Title: Macaca mulatta ALDH9A1, 4-trimethylaminobutyraldehyde dehydrogenase [G7MF77]

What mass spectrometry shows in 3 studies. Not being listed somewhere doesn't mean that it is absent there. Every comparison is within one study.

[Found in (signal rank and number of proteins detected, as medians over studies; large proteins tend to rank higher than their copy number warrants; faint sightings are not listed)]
kidney: #210 of 5900 (1 study)
thyroid gland: #360 of 5000 (1 study)
liver: #360 of 4900 (1 study)
spleen: #480 of 6400 (1 study)
fallopian tube: #480 of 6400 (1 study)
adrenal gland: #500 of 7100 (1 study)
uterus: #430 of 4800 (1 study)
pituitary gland: #610 of 7200 (1 study)
duodenum: #560 of 5900 (1 study)
hypothalamus: #580 of 6100 (1 study)
ovary: #540 of 4400 (1 study)
aortic arch: #570 of 4800 (1 study)
pancreas: #610 of 5300 (1 study)
seminal plasma: #350 of 1600 (1 study)
lung: #670 of 6200 (1 study)
carotid artery: #580 of 4500 (1 study)
thymus: #720 of 6800 (1 study)
stomach: #720 of 6600 (1 study)
cecum: #820 of 6500 (1 study)
femoral artery: #620 of 3500 (1 study)
skeletal muscle: #480 of 2000 (1 study)
ileocecum: #790 of 5300 (1 study)
superior temporal gyrus: #850 of 6000 (1 study)
heart: #710 of 3300 (1 study)
supramarginal gyrus: #1000 of 6200 (1 study)
femoral vein: #890 of 3300 (1 study)
hippocampus: #1200 of 5800 (1 study)
facial skin: #920 of 3400 (1 study)
frontal pole: #1300 of 6000 (1 study)
primary visual cortex: #660 of 1200 (1 study)
entorhinal cortex: #690 of 1300 (1 study)
skin of back: #1500 of 5300 (1 study)
dorsolateral prefrontal cortex: #760 of 1100 (1 study)